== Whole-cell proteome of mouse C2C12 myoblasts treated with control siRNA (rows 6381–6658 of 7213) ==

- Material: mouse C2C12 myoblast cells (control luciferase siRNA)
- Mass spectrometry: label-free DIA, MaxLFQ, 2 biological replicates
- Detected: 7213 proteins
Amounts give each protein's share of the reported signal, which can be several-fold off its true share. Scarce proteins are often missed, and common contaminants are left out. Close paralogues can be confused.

Rank	Gene	Protein id	Name	Share (ppm)	Seen in
6381	Phykpl	Q8R1K4	5-phosphohydroxy-L-lysine phospho-lyase	8.5	2/2
6382	Arid4a	F8VPQ2	AT-rich interactive domain-containing protein 4A	8.5	2/2
6383	Pdcd7	Q9WTY1	Programmed cell death protein 7	8.5	2/2
6384	Ssh1	Q76I79	Protein phosphatase Slingshot homolog 1	8.5	2/2
6385	Prmt6	Q6NZB1	Protein arginine N-methyltransferase 6	8.5	2/2
6386	Tmem132a	Q922P8	Transmembrane protein 132A	8.5	2/2
6387	Supt7l	Q9CZV5	STAGA complex 65 subunit gamma	8.5	2/2
6388	Rogdi	Q3TDK6	Protein rogdi homolog	8.5	2/2
6389	Ciao2b	Q9D187	Cytosolic iron-sulfur assembly component 2B	8.5	2/2
6390	Mast2	Q60592	Microtubule-associated serine/threonine-protein kinase 2	8.5	2/2
6391	Dynap	Q9D7M5	Dynactin-associated protein	8.5	2/2
6392	Mgme1	Q9CXC3	Mitochondrial genome maintenance exonuclease 1	8.4	2/2
6393	Zcchc4	Q8BKW4	rRNA N(6)-adenosine-methyltransferase ZCCHC4	8.4	1/2
6394	Iba57	Q8CAK1	Iron-sulfur cluster assembly factor IBA57, mitochondrial	8.4	2/2
6395	Golt1b	Q9CR60	Vesicle transport protein GOT1B	8.4	2/2
6396	Cdc37l1	Q9CZP7	Hsp90 co-chaperone Cdc37-like 1	8.4	2/2
6397	Frmd6	Q8C0V9	FERM domain-containing protein 6	8.4	2/2
6398	Resf1	Q5DTW7	Retroelement silencing factor 1	8.4	2/2
6399	Egr1	P08046	Early growth response protein 1	8.4	2/2
6400	Epc2	Q8C0I4	Enhancer of polycomb homolog 2	8.4	2/2
6401	Sgo2a	Q7TSY8	Shugoshin 2A	8.4	2/2
6402	Mef2a	Q60929	Myocyte-specific enhancer factor 2A	8.4	2/2
6403	Cks2	P56390	Cyclin-dependent kinases regulatory subunit 2	8.4	2/2
6404	Rpusd2	Q149F1	Pseudouridylate synthase RPUSD2	8.4	2/2
6405	Ptpn13	Q64512	Tyrosine-protein phosphatase non-receptor type 13	8.4	2/2
6406	Cwf19l2	Q8BG79	CWF19-like protein 2	8.3	2/2
6407	Rasa2	P58069	Ras GTPase-activating protein 2	8.3	2/2
6408	Cptp	Q8BS40	Ceramide-1-phosphate transfer protein	8.3	2/2
6409	Crybg3	A0A338P6N4	Beta/gamma crystallin domain-containing protein 3	8.3	2/2
6410	Tmem201	A2A8U2	Transmembrane protein 201	8.3	2/2
6411	Myo9a	Q8C170	Unconventional myosin-IXa	8.3	2/2
6412	Gpn3	Q9D3W4	GPN-loop GTPase 3	8.3	2/2
6413	Kctd1	Q5M956	BTB/POZ domain-containing protein KCTD1	8.3	2/2
6414	Acsf3	Q3URE1	Malonate--CoA ligase ACSF3, mitochondrial	8.3	2/2
6415	Pdk2	Q9JK42	[Pyruvate dehydrogenase (acetyl-transferring)] kinase isozyme 2, mitochondrial	8.3	1/2
6416	Foxj3	Q8BUR3	Forkhead box protein J3	8.3	2/2
6417	Znf668	Q8K2R5	Zinc finger protein 668	8.3	2/2
6418	Togaram1	Q6A070	TOG array regulator of axonemal microtubules protein 1	8.3	2/2
6419	Ppp1r13b	Q62415	Apoptosis-stimulating of p53 protein 1	8.2	2/2
6420	Jund	P15066	Transcription factor JunD	8.2	2/2
6421	Crtc1	Q68ED7	CREB-regulated transcription coactivator 1	8.2	2/2
6422	Hdac5	Q9Z2V6	Histone deacetylase 5	8.2	2/2
6423	Snn	P61807	Stannin	8.2	2/2
6424	Alg6	Q3TAE8	Dolichyl pyrophosphate Man9GlcNAc2 alpha-1,3-glucosyltransferase	8.2	2/2
6425	Dusp12	Q9D0T2	Dual specificity protein phosphatase 12	8.2	2/2
6426	Arhgap29	Q8CGF1	Rho GTPase-activating protein 29	8.2	2/2
6427	Adprm	Q99KS6	Manganese-dependent ADP-ribose/CDP-alcohol diphosphatase	8.2	2/2
6428	Notch3	Q61982	Neurogenic locus notch homolog protein 3	8.2	2/2
6429	Bcor	Q8CGN4	BCL-6 corepressor	8.2	2/2
6430	Phf21a	Q6ZPK0	PHD finger protein 21A	8.2	2/2
6431	Exoc6	Q8R313	Exocyst complex component 6	8.2	2/2
6432	Cdkn1b	P46414	Cyclin-dependent kinase inhibitor 1B	8.2	2/2
6433	Fem1aa	Q9Z2G1	Protein fem-1 homolog A-A	8.2	2/2
6434	Zmym5	Q3U2E2	Zinc finger MYM-type protein 5	8.2	2/2
6435	Zfp512b	B7ZCR6	Zinc finger protein 512B	8.1	2/2
6436	Tmod1	P49813	Tropomodulin-1	8.1	2/2
6437	Lsm11	Q8BUV6	U7 snRNA-associated Sm-like protein LSm11	8.1	2/2
6438	Odc1	P00860	Ornithine decarboxylase	8.1	2/2
6439	Fbn1	Q61554	Fibrillin-1	8.1	2/2
6440	Atg9a	Q68FE2	Autophagy-related protein 9A	8.1	2/2
6441	Iqce	Q6PCQ0	IQ domain-containing protein E	8.1	2/2
6442	Ncoa2	Q61026	Nuclear receptor coactivator 2	8.1	2/2
6443	Nptxr	Q99J85	Neuronal pentraxin receptor	8.1	2/2
6444	Mtnd5	P03921	NADH-ubiquinone oxidoreductase chain 5	8.1	2/2
6445	Rrn3	B2RS91	RNA polymerase I-specific transcription initiation factor RRN3	8.1	2/2
6446	Smyd4	Q8BTK5	Protein-lysine N-methyltransferase SMYD4	8.1	2/2
6447	Kif18b	Q6PFD6	Kinesin-like protein KIF18B	8.1	2/2
6448	Pgk2	P09041	Phosphoglycerate kinase 2	8.1	2/2
6449	Znf346	Q9R0B7	Zinc finger protein 346	8.1	2/2
6450	Nek3	Q9R0A5	Serine/threonine-protein kinase Nek3	8.1	2/2
6451	Mrps28	Q9CY16	Small ribosomal subunit protein bS1m	8.1	2/2
6452	Ammecr1l	Q8JZZ6	AMMECR1-like protein	8.1	2/2
6453	Chic2	Q9D9G3	Cysteine-rich hydrophobic domain-containing protein 2	8.1	2/2
6454	Robo1	O89026	Roundabout homolog 1	8.1	2/2
6455	Tubgcp6	G5E8P0	Gamma-tubulin complex component 6	8.1	2/2
6456	Wdr41	Q3UDP0	WD repeat-containing protein 41	8.1	2/2
6457	Homer1	Q9Z2Y3	Homer protein homolog 1	8.1	2/2
6458	Ankrd33b	Q3U0L2	Ankyrin repeat domain-containing protein 33B	8.1	2/2
6459	Mif4gd	Q3UBZ5	MIF4G domain-containing protein	8.1	2/2
6460	Ccdc97	Q9DBT3	Coiled-coil domain-containing protein 97	8.1	2/2
6461	Cd200	O54901	OX-2 membrane glycoprotein	8.1	2/2
6462	Pygo2	Q3V113	Pygopus 2	8.1	2/2
6463	Zbtb2	Q3V3W4	Zinc finger and BTB domain-containing 2	8.1	2/2
6464	Cry1	P97784	Cryptochrome-1	8	2/2
6465	Ccdc141	E9Q8Q6	Coiled-coil domain-containing protein 141	8	2/2
6466	Usp45	Q8K387	Ubiquitin carboxyl-terminal hydrolase 45	8	2/2
6467	Cenpc	P49452	Centromere protein C	8	2/2
6468	Rsbn1	Q80T69	Lysine-specific demethylase 9	8	2/2
6469	Col4a1	P02463	Collagen alpha-1(IV) chain	8	2/2
6470	Rgl3	Q3UYI5	Ral guanine nucleotide dissociation stimulator-like 3	8	2/2
6471	Atf2	P16951	Cyclic AMP-dependent transcription factor ATF-2	8	2/2
6472	4933434E20Rik	H7BX33	RIKEN cDNA 4933434E20 gene	8	2/2
6473	Haspin	Q9Z0R0	Serine/threonine-protein kinase haspin	8	2/2
6474	Prpf40b	Q80W14	Pre-mRNA-processing factor 40 homolog B	8	2/2
6475	Mnt	O08789	Max-binding protein MNT	8	2/2
6476	Fam135a	Q6NS59	Protein FAM135A	8	2/2
6477	Sp2	Q9D2H6	Transcription factor Sp2	8	2/2
6478	Rnaseh1	O70338	Ribonuclease H1	8	2/2
6479	Fem1c	Q8CEF1	Protein fem-1 homolog C	8	2/2
6480	Stard4	Q99JV5	StAR-related lipid transfer protein 4	8	2/2
6481	Fundc1	Q9DB70	FUN14 domain-containing protein 1	7.9	2/2
6482	Zfp825	A0A1Y7VK00	Zinc finger protein 825	7.9	2/2
6483	Tsen54	Q8C2A2	tRNA-splicing endonuclease subunit Sen54	7.9	2/2
6484	Bap1	Q99PU7	Ubiquitin carboxyl-terminal hydrolase BAP1	7.9	2/2
6485	Zfand3	Q497H0	AN1-type zinc finger protein 3	7.9	2/2
6486	Kdm4c	Q8VCD7	Lysine-specific demethylase 4C	7.9	2/2
6487	Clcn6	O35454	H(+)/Cl(-) exchange transporter 6	7.9	2/2
6488	Chn1	Q91V57	N-chimaerin	7.9	2/2
6489	Tsr3	Q5HZH2	18S rRNA aminocarboxypropyltransferase	7.9	2/2
6490	Ghdc	Q99J23	GH3 domain-containing protein	7.9	2/2
6491	Znf655	Q9CZP3	Zinc finger protein 655	7.9	2/2
6492	Gon4l	Q9DB00	GON-4-like protein	7.9	2/2
6493	Kif3c	O35066	Kinesin-like protein KIF3C	7.9	2/2
6494	Loxl3	Q9Z175	Lysyl oxidase homolog 3	7.9	2/2
6495	Plekhg3	Q4VAC9	Pleckstrin homology domain-containing family G member 3	7.8	2/2
6496	Larp1b	F6U5V1	La ribonucleoprotein 1B	7.8	2/2
6497	Lin54	Q571G4	Protein lin-54 homolog	7.8	2/2
6498	Cyb5r4	Q3TDX8	Cytochrome b5 reductase 4	7.8	2/2
6499	Lin37	Q9D8N6	Protein lin-37 homolog	7.8	2/2
6500	Mgat5	Q8R4G6	Alpha-1,6-mannosylglycoprotein 6-beta-N-acetylglucosaminyltransferase A	7.8	2/2
6501	Ube2g2	P60605	Ubiquitin-conjugating enzyme E2 G2	7.8	2/2
6502	Endov	Q8C9A2	Endonuclease V	7.8	2/2
6503	Gli3	Q61602	Transcriptional activator GLI3	7.8	2/2
6504	Kctd9	Q80UN1	BTB/POZ domain-containing protein KCTD9	7.8	2/2
6505	Cxxc5	Q91WA4	CXXC-type zinc finger protein 5	7.8	2/2
6506	Dctd	Q8K2D6	Deoxycytidylate deaminase	7.8	2/2
6507	Tesk2	Q8VCT9	Dual specificity testis-specific protein kinase 2	7.8	2/2
6508	Fancd2	Q80V62	Fanconi anemia group D2 protein homolog	7.8	2/2
6509	Dlx3	Q64205	Homeobox protein DLX-3	7.8	2/2
6510	Gtf2h1	Q9DBA9	General transcription factor IIH subunit 1	7.8	2/2
6511	Smad3	Q8BUN5	Mothers against decapentaplegic homolog 3	7.8	2/2
6512	Uvssa	Q9D479	UV-stimulated scaffold protein A	7.8	2/2
6513	Setx	A2AKX3	Probable helicase senataxin	7.8	2/2
6514	Fiz1	Q9WTJ4	Flt3-interacting zinc finger protein 1	7.8	2/2
6515	Gpc6	Q9R087	Glypican-6	7.8	2/2
6516	Wtap	Q9ER69	Pre-mRNA-splicing regulator WTAP	7.8	2/2
6517	Rpap2	Q8VC34	Putative RNA polymerase II subunit B1 CTD phosphatase Rpap2	7.8	2/2
6518	Pde8a	O88502	High affinity cAMP-specific and IBMX-insensitive 3',5'-cyclic phosphodiesterase 8A	7.8	2/2
6519	Actr6	Q9D864	Actin-related protein 6	7.8	2/2
6520	Shf	Q8CG80	SH2 domain-containing adapter protein F	7.7	2/2
6521	Ubn1	Q4G0F8	Ubinuclein-1	7.7	2/2
6522	Mon1a	Q6PDG8	Vacuolar fusion protein MON1 homolog A	7.7	2/2
6523	Shc2	Q8BMC3	SHC-transforming protein 2	7.7	2/2
6524	Supt20h	Q7TT00	Transcription factor SPT20 homolog	7.7	2/2
6525	Hus1	Q8BQY8	Checkpoint protein HUS1	7.7	2/2
6526	Larp6	Q8BN59	La-related protein 6	7.7	2/2
6527	Ccdc174	Q3U155	Coiled-coil domain-containing protein 174	7.7	2/2
6528	Rad51c	Q924H5	DNA repair protein RAD51 homolog 3	7.7	2/2
6529	Col1a1	P11087	Collagen alpha-1(I) chain	7.7	2/2
6530	Nkapd1	D3YWF5	NKAP domain-containing 1	7.7	2/2
6531	Churc1	Q6DG52	Protein Churchill	7.7	2/2
6532	Eapp	Q5BU09	E2F-associated phosphoprotein	7.7	2/2
6533	Tmem175	Q9CXY1	Endosomal/lysosomal proton channel TMEM175	7.7	2/2
6534	Atad5	Q4QY64	ATPase family AAA domain-containing protein 5	7.7	2/2
6535	Ip6k1	Q6PD10	Inositol hexakisphosphate kinase 1	7.7	2/2
6536	Amn1	B8JKV0	Protein AMN1 homolog	7.7	2/2
6537	Fem1b	Q9Z2G0	Protein fem-1 homolog B	7.7	2/2
6538	E2f3	O35261	Transcription factor E2F3	7.7	2/2
6539	Kat2b	Q9JHD1	Histone acetyltransferase KAT2B	7.7	2/2
6540	Fhod3	Q76LL6	FH1/FH2 domain-containing protein 3	7.7	2/2
6541	Scai	Q8C8N2	Protein SCAI	7.7	2/2
6542	Stat5b	P42232	Signal transducer and activator of transcription 5B	7.7	2/2
6543	Alg12	Q8VDB2	Dol-P-Man:Man(7)GlcNAc(2)-PP-Dol alpha-1,6-mannosyltransferase	7.6	2/2
6544	Cluap1	Q8R3P7	Clusterin-associated protein 1	7.6	2/2
6545	Pip5k1a	P70182	Phosphatidylinositol 4-phosphate 5-kinase type-1 alpha	7.6	2/2
6546	Mrs2	Q5NCE8	Magnesium transporter MRS2 homolog, mitochondrial	7.6	2/2
6547	Slirp	Q9D8T7	SRA stem-loop-interacting RNA-binding protein, mitochondrial	7.6	2/2
6548	Nav3	Q80TN7	Neuron navigator 3	7.6	2/2
6549	Mitd1	Q8VDV8	MIT domain-containing protein 1	7.6	2/2
6550	C1galt1c1	Q9JMG2	C1GALT1-specific chaperone 1	7.6	1/2
6551	Slc35b1	P97858	Solute carrier family 35 member B1	7.6	2/2
6552	Sf3b5	Q923D4	Splicing factor 3B subunit 5	7.6	2/2
6553	Tnrc6c	Q3UHC0	Trinucleotide repeat-containing gene 6C protein	7.6	2/2
6554	Asf1b	Q9DAP7	Histone chaperone ASF1B	7.6	2/2
6555	Bloc1s5	Q8R015	Biogenesis of lysosome-related organelles complex 1 subunit 5	7.6	2/2
6556	Tulp4	Q9JIL5	Tubby-related protein 4	7.6	2/2
6557	Znf865	Q3U3I9	Zinc finger protein 865	7.6	2/2
6558	Braf	P28028	Serine/threonine-protein kinase B-raf	7.6	2/2
6559	Pot1	Q91WC1	Protection of telomeres protein 1	7.6	2/2
6560	Igsf3	Q6ZQA6	Immunoglobulin superfamily member 3	7.5	2/2
6561	Habp4	Q9JKS5	Intracellular hyaluronan-binding protein 4	7.5	2/2
6562	Fosl1	P48755	Fos-related antigen 1	7.5	2/2
6563	Iqsec2	Q5DU25	IQ motif and SEC7 domain-containing protein 2	7.5	2/2
6564	Dcaf11	Q91VU6	DDB1- and CUL4-associated factor 11	7.5	2/2
6565	Fam98c	D3Z100	Family with sequence similarity 98, member C	7.5	2/2
6566	Ccnl2	Q9JJA7	Cyclin-L2	7.5	2/2
6567	Jmjd7	P0C872	Bifunctional peptidase and (3S)-lysyl hydroxylase Jmjd7	7.5	2/2
6568	Mbip	Q99LQ1	MAP3K12-binding inhibitory protein 1	7.5	2/2
6569	Fignl1	Q8BPY9	Fidgetin-like protein 1	7.5	2/2
6570	Mettl18	Q9CZ09	Histidine protein methyltransferase 1 homolog	7.5	2/2
6571	Arl6ip4	Q9JM93	ADP-ribosylation factor-like protein 6-interacting protein 4	7.5	2/2
6572	Dnajc14	Q921R4	DnaJ homolog subfamily C member 14	7.5	2/2
6573	Depdc7	Q91WS7	DEP domain-containing protein 7	7.5	2/2
6574	Osgepl1	Q6PEB4	tRNA N6-adenosine threonylcarbamoyltransferase, mitochondrial	7.4	1/2
6575	Tmcc1	Q69ZZ6	Transmembrane and coiled-coil domains protein 1	7.4	2/2
6576	Npat	Q8BMA5	Protein NPAT	7.4	2/2
6577	Mex3c	Q05A36	RNA-binding E3 ubiquitin-protein ligase MEX3C	7.4	2/2
6578	Slc30a5	Q8R4H9	Proton-coupled zinc antiporter SLC30A5	7.4	2/2
6579	Siva1	O54926	Apoptosis regulatory protein Siva	7.4	2/2
6580	Tmc6	Q7TN60	Transmembrane channel-like protein 6	7.4	2/2
6581	Det1	Q9D0A0	DET1 homolog	7.4	2/2
6582	Sema3a	O08665	Semaphorin-3A	7.4	2/2
6583	Pax7	P47239	Paired box protein Pax-7	7.4	2/2
6584	Vps54	Q5SPW0	Vacuolar protein sorting-associated protein 54	7.4	2/2
6585	Nde1	Q9CZA6	Nuclear distribution protein nudE homolog 1	7.4	2/2
6586	Dcbld2	Q91ZV3	Discoidin, CUB and LCCL domain-containing protein 2	7.4	2/2
6587	Rfx5	Q9JL61	DNA-binding protein Rfx5	7.4	2/2
6588	Cep250	Q60952	Centrosome-associated protein CEP250	7.4	2/2
6589	Znf280c	Q6P3Y5	Zinc finger protein 280C	7.4	2/2
6590	Tmco6	Q8BQX5	Transmembrane and coiled-coil domain-containing protein 6	7.4	2/2
6591	Rspry1	Q8BVR6	RING finger and SPRY domain-containing protein 1	7.3	2/2
6592	Znf277	E9Q6D6	Zinc finger protein 277	7.3	2/2
6593	R3hdm4	Q4VBF2	R3H domain-containing protein 4	7.3	2/2
6594	Pik3cb	Q8BTI9	Phosphatidylinositol 4,5-bisphosphate 3-kinase catalytic subunit beta isoform	7.3	2/2
6595	Rcc1l	Q9CYF5	RCC1-like G exchanging factor-like protein	7.3	2/2
6596	Gpatch4	Q3TFK5	G patch domain-containing protein 4	7.3	2/2
6597	Trim46	Q7TNM2	Tripartite motif-containing protein 46	7.3	2/2
6598	Pik3r2	O08908	Phosphatidylinositol 3-kinase regulatory subunit beta	7.3	2/2
6599	Zbtb45	Q52KG4	Zinc finger and BTB domain-containing protein 45	7.3	2/2
6600	Cnnm2	Q3TWN3	Metal transporter CNNM2	7.3	2/2
6601	Dzip3	Q7TPV2	E3 ubiquitin-protein ligase DZIP3	7.3	2/2
6602	Znf771	Q8BJ90	Zinc finger protein 771	7.3	2/2
6603	Ercc3	P49135	General transcription and DNA repair factor IIH helicase/translocase subunit XPB	7.3	2/2
6604	Chmp5	Q9D7S9	Charged multivesicular body protein 5	7.3	2/2
6605	Neurl4	Q5NCX5	Neuralized-like protein 4	7.2	2/2
6606	Efcab7	Q8VDY4	EF-hand calcium-binding domain-containing protein 7	7.2	2/2
6607	Evl	P70429	Ena/VASP-like protein	7.2	2/2
6608	Lrp5	Q91VN0	Low-density lipoprotein receptor-related protein 5	7.2	2/2
6609	Tmem242	Q8VCR3	Transmembrane protein 242	7.2	2/2
6610	Ddhd1	Q80YA3	Phospholipase DDHD1	7.2	2/2
6611	Osbp2	Q5QNQ6	Oxysterol-binding protein 2	7.2	2/2
6612	Mvb12b	Q6KAU4	Multivesicular body subunit 12B	7.2	2/2
6613	Ank1	Q02357	Ankyrin-1	7.2	2/2
6614	Cep192	E9Q4Y4	Centrosomal protein 192	7.2	2/2
6615	Rusc1	Q8BG26	AP-4 complex accessory subunit RUSC1	7.2	2/2
6616	Pdrg1	P59048	p53 and DNA damage-regulated protein 1	7.2	2/2
6617	Haus2	Q9CQS9	HAUS augmin-like complex subunit 2	7.2	2/2
6618	Iftap	Q9CQI4	Intraflagellar transport-associated protein	7.2	2/2
6619	Med13l	Q6JPI3	Mediator of RNA polymerase II transcription subunit 13-like	7.2	2/2
6620	Pomt1	Q8R2R1	Protein O-mannosyl-transferase 1	7.1	2/2
6621	Sh3rf1	Q69ZI1	E3 ubiquitin-protein ligase SH3RF1	7.1	2/2
6622	Rbis	Q0VG62	Ribosomal biogenesis factor	7.1	2/2
6623	Zbtb1	Q91VL9	Zinc finger and BTB domain-containing protein 1	7.1	2/2
6624	Efnb1	P52795	Ephrin-B1	7.1	2/2
6625	Gabpb2	P81069	GA-binding protein subunit beta-2	7.1	2/2
6626	Hmg20b	Q9Z104	SWI/SNF-related matrix-associated actin-dependent regulator of chromatin subfamily E member 1-related	7.1	1/2
6627	Sanbr	Q68FF0	SANT and BTB domain regulator of class switch recombination	7.1	2/2
6628	Clec16a	Q80U30	Protein CLEC16A	7.1	2/2
6629	Btg1	P62325	Protein BTG1	7.1	2/2
6630	Snrpc	Q62241	U1 small nuclear ribonucleoprotein C	7.1	2/2
6631	Radil	Q69Z89	Ras-associating and dilute domain-containing protein	7.1	2/2
6632	Dipk1a	Q9D6I7	Divergent protein kinase domain 1A	7.1	2/2
6633	Ift57	Q8BXG3	Intraflagellar transport protein 57 homolog	7.1	2/2
6634	Rttn	Q8R4Y8	Rotatin	7	2/2
6635	Tcf20	Q9EPQ8	Transcription factor 20	7	2/2
6636	Phf1	Q9Z1B8	PHD finger protein 1	7	2/2
6637	Phf12	Q5SPL2	PHD finger protein 12	7	2/2
6638	Cdyl	Q9WTK2	Chromodomain Y-like protein	7	2/2
6639	Ppp1r11	Q8K1L5	E3 ubiquitin-protein ligase PPP1R11	7	2/2
6640	Fbxo42	Q6PDJ6	F-box only protein 42	7	2/2
6641	Tpk1	Q9R0M5	Thiamine pyrophosphokinase 1	7	2/2
6642	Pwwp3b	Q4VA55	PWWP domain-containing DNA repair factor 3B	7	2/2
6643	Spire1	Q52KF3	Protein spire homolog 1	7	2/2
6644	Cabin1	G3X8Q1	Calcineurin-binding protein 1	7	2/2
6645	Brpf3	B2KF05	Bromodomain and PHD finger-containing protein 3	7	2/2
6646	Rbm47	Q91WT8	RNA-binding protein 47	7	2/2
6647	Cep290	Q6A078	Centrosomal protein of 290 kDa	7	2/2
6648	Tmem260	Q8BMD6	Protein O-mannosyl-transferase TMEM260	7	2/2
6649	Ap1g2	O88512	AP-1 complex subunit gamma-like 2	7	2/2
6650	Eml3	Q8VC03	Echinoderm microtubule-associated protein-like 3	7	2/2
6651	Hebp2	Q9WU63	Heme-binding protein 2	6.9	2/2
6652	Zfp362	B1ASA5	Zinc finger protein 362	6.9	2/2
6653	Dennd5a	Q6PAL8	DENN domain-containing protein 5A	6.9	2/2
6654	Akt3	Q9WUA6	RAC-gamma serine/threonine-protein kinase	6.9	2/2
6655	Tinf2	Q9QXG9	TERF1-interacting nuclear factor 2	6.9	2/2
6656	Lrrc42	Q8R2U7	Leucine-rich repeat-containing protein 42	6.9	2/2
6657	Sirt7	Q8BKJ9	NAD-dependent protein deacetylase sirtuin-7	6.9	2/2
6658	Slc30a1	Q60738	Proton-coupled zinc antiporter SLC30A1	6.9	2/2